# tba-8 (Tubulin alpha-8 chain) in Caenorhabditis elegans [P52274]

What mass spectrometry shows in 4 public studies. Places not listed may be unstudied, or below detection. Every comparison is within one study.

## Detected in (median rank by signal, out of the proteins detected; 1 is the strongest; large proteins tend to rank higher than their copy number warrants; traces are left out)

- larva: no. 2100 of 3300 (1 study)
- whole animal: no. 3500 of 6000 (1 study)
- L4 larva: no. 4000 of 6000 (1 study)

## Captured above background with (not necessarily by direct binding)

- Hsp16.2 pull-down vs pre-immune serum control, at 20 °C, in antiserum co-immunoprecipitations from lysate of mixed-stage Caenorhabditis elegans worms: 2.9-fold (n=3)